**MSRB9 (Peptide methionine sulfoxide reductase B9), Arabidopsis thaliana**

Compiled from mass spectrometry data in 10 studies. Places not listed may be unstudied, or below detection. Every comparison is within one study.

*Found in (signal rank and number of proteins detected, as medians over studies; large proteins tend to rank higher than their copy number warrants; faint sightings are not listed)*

  root: #2500 of 7100 (4 studies, 490 to 3000)

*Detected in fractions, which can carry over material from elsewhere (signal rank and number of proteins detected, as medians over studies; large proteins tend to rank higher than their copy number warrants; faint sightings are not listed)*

  hypocotyl, cytosol: #450 of 1700 (1 study)

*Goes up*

  Arabidopsis thaliana Col-0 plants; nitrogen starvation vs control with nitrogen: 5-fold (n=4)
  Arabidopsis thaliana plants; nitrogen starvation vs control with nitrogen, in atg5 knockout: 4.9-fold (n=4)
  Arabidopsis thaliana plants; nitrogen starvation vs control with nitrogen, in atg7 knockout: 3.3-fold (n=4)
  Arabidopsis thaliana plants; nitrogen starvation vs control with nitrogen, in atg8 nine-gene mutant: 6-fold (n=4)

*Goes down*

  whole seedlings of Arabidopsis thaliana Col-0 grown 3 days in the dark; 8 h white light vs 0 h (etiolated): 5.4-fold (n=3)
  whole seedlings of Arabidopsis thaliana Col-0 grown 3 days in the dark; 12 h white light vs 0 h (etiolated): 7.1-fold (n=3)
  whole seedlings of Arabidopsis thaliana Col-0 grown 3 days in the dark; 24 h white light vs 0 h (etiolated): 19-fold (n=3)
  whole seedlings of Arabidopsis thaliana Col-0 grown 3 days in the dark; 48 h white light vs 0 h (etiolated): 15-fold (n=3); this study has 2 more such comparisons
  Arabidopsis thaliana Col-0 plants; carbon starvation vs control with carbon: 1.5-fold (n=4)
  Arabidopsis thaliana plants; carbon starvation vs control with carbon, in atg5 knockout: 35-fold (n=4)
  Arabidopsis thaliana plants; carbon starvation vs control with carbon, in atg7 knockout: 29-fold (n=4)
  Arabidopsis thaliana plants; carbon starvation vs control with carbon, in atg8 nine-gene mutant: 2.3-fold (n=4)

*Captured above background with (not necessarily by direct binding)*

  anti-GFP pull-downs from leaves of adult Arabidopsis thaliana plants inoculated with Pseudomonas syringae pv. tomato DC3000 (HopZ1a); YFP-RH3 pull-down vs untransformed control, Pst DC3000 (HopZ1a) inoculated: 3.5-fold (n=3)
  streptavidin pull-downs from biotin-treated Col-0 seedlings expressing TurboID-YFP-LTI6b vs streptavidin pull-downs from biotin-treated Col-0 seedlings without TurboID construct; TurboID-YFP-LTI6b pull-down vs untagged Col-0 background: quantified only in LTI6b in Col-0 (n=3)
  streptavidin pull-downs from biotin-treated rhm1-1 mutant seedlings expressing TurboID-YFP-LTI6b vs streptavidin pull-downs from biotin-treated rhm1-1 mutant seedlings without TurboID construct; TurboID-YFP-LTI6b pull-down vs untagged rhm1-1 background: quantified only in LTI6b in rhm1-1 (n=3)
  streptavidin pull-downs of biotinylated proteins from five-day-old Arabidopsis thaliana seedlings; TurboID-YFP-REM1.2 vs Col-0 without TurboID, both in control medium: quantified only in REM1.2 control (n=3)

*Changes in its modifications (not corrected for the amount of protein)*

  K17 ubiquitination (K-ε-GG) (Q84JT6): 10-day-old Arabidopsis thaliana seedlings; dexamethasone (10 µM, 6 h, VND7 induction) vs mock, in VND7-VP16-GR line: 2.7-fold lower (n=4)
  K18 ubiquitination (K-ε-GG) (Q84JT6): 10-day-old Arabidopsis thaliana seedlings; dexamethasone (10 µM, 6 h, VND7 induction) vs mock, in VND7-VP16-GR line: 2.4-fold lower (n=4)